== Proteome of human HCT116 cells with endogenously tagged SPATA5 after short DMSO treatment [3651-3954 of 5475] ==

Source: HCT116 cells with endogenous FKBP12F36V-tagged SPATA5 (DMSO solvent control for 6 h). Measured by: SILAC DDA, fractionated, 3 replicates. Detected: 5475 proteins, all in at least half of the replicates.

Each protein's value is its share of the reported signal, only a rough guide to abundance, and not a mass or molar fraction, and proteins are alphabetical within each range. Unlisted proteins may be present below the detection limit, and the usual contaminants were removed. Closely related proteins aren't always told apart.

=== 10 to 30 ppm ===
- ACAD10
- ACAD11
- ACSS2
- ACTA1
- ACTR5
- ADD3
- ALG2
- ALKBH1
- ANAPC4
- ANKMY2
- AP1G2
- APIP
- APOBEC3F
- ARFGAP3
- ARHGEF12
- ARMC1
- ASF1B
- ASH2L
- ATAD2
- ATF7IP
- BABAM1
- BBC3
- BCR
- BET1
- BOLA3
- BUD13
- C17orf75
- CCDC186
- CCDC43
- CCDC71
- CD276
- CDC42BPG
- CDK2AP1/CDK2AP2
- CDK5RAP2
- CDKN2AIP
- CDS2
- CERT1
- CGGBP1
- CHD1
- CHKA
- CHMP1B
- CHMP2B
- CIAO3
- CLASP2
- CLYBL
- CMC1
- CNOT10
- CNOT11
- CNOT2
- COA4
- COL12A1
- COMMD9
- CSRP2
- CTPS2
- CYP2S1
- DAXX
- DCTN6
- DEF6
- DHPS
- DHTKD1
- DHX57
- DIP2A
- DLGAP4
- DMXL1
- DNAH5
- DNAJB12
- DNAJC10
- DNAJC17
- DOCK9
- DOP1B
- DPM3
- DUSP9
- DVL1/DVL1P1
- DVL2
- ECE1
- EDRF1
- EEFSEC
- EPN3
- EPS8L1
- ERF
- ERGIC3
- ERRFI1
- FAM110C
- FAM169A
- FASTKD1
- FBXO3
- FCF1
- FHL1
- FOSL1
- FRG1
- FRYL
- GGA3
- GGPS1
- GID8
- GLA
- GNPNAT1
- GOLM2
- GOSR1
- GSE1
- GSK3A
- GTF2H1
- GTPBP1
- HACD2
- HDHD2
- HEATR3
- HELLS
- HERC2
- HERC4
- HLA-G
- HMOX1
- HPS6
- IER3IP1
- IKBKG
- IMUP
- INIP
- INTS13
- INTS9
- ITPK1
- JMJD1C
- KIAA2013
- KIF21A
- KIF3B
- KIN
- KITLG
- KMT2A
- KMT2D
- KRAS
- LAMC1
- LGALS7
- LGALSL
- LMAN2L
- LPCAT3
- LRCH3
- MAFG
- MAP2
- MAPK13
- MBNL2
- MCM3AP
- MED16
- MED18
- MED28
- MED6
- METAP1D
- MFN2
- MICB
- MID1
- MMUT
- MORF4L2
- MPC2
- MPHOSPH8
- MRPL33
- MRPL34
- MRPL51
- MRPS18C
- MSTO1
- MT-ND5
- MT1X/MT2A/MT1G/…
- MTFR2
- MVK
- NAA30
- NAAA
- NACC1
- NCAPH
- NCK1
- NCOA3
- NDUFA3
- NDUFAF7
- NDUFV3
- NEPRO
- NEURL4
- NIPA1
- NKAP
- NQO2
- NR2C2AP
- NUDT15
- OFD1
- ORC3
- OXLD1
- PALM
- PARS2
- PCCA
- PCF11
- PCNT
- PDF
- PDPK1/PDPK2P
- PEX11B
- PHAX
- PHC3
- PHKA1
- PIGK
- PIP5K1A
- POLD2
- POLR2G
- POLR2I
- POLR2J/POLR2J3/POLR2J2
- POM121C
- POU2F1
- PPM1D
- PPP1R16A
- PPP1R18
- PPP4R1
- PRAG1
- PREPL
- PROSER2
- PRR14L
- PSMG2
- PTAR1
- PTGES
- PURB
- PUSL1
- QPCTL
- RAB11FIP5
- RAB12
- RAB25
- RALBP1
- RBFOX2/RBFOX1
- RBM38
- RBP7
- RETREG3
- RGPD5
- RIOK3
- RMND1
- RPIA
- RPP25L
- RPS6KA5
- SACS
- SAMD1
- SCAF11
- SEPTIN6
- SEPTIN8
- SGF29
- SIL1
- SIN3B
- SIRT1
- SIRT3
- SIRT5
- SLAIN2
- SLC12A4
- SLC25A20
- SLC25A25
- SMYD5
- SNIP1
- SNRNP27
- SNX15
- SNX4
- SNX8
- SPATS2L
- SPRYD7
- SRC
- STAU2
- STX4
- STXBP3
- SUZ12
- SZRD1
- TAB1
- TENT4B
- THOC7
- TIMM23/TIMM23B
- TIMM29
- TLK2
- TMBIM6
- TMCO1
- TMEM126A
- TMEM131
- TMEM209
- TMEM87A
- TMT1B
- TNPO2
- TOM1
- TONSL
- TP53RK
- TRABD
- TRADD
- TRAF2
- TRAM1
- TRIO
- TRIP13
- TRIT1
- TYMS
- UAP1L1
- UBE2A
- UBE2G1
- UBE2T
- UBR2
- UBXN4
- UNG
- UNK
- UPF3B
- VAMP7
- VPS51
- WASL
- WBP4
- WIPF2
- XPO4
- XRCC4
- XRN1
- YIF1B
- YIPF3
- ZCCHC8
- ZDHHC5
- ZFAND1
- ZFYVE16
- ZNF148
- ZNF629